cka (Casein kinase II subunit alpha), Neurospora crassa [Q8TG13]

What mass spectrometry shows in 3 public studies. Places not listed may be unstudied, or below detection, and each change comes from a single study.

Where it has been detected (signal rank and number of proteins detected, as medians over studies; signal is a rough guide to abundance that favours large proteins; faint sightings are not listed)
mycelium: #470 of 3600 (1 study)
conidia: #540 of 3600 (1 study)
cultured cells: #670 of 3200 (2 studies, 460 to 880)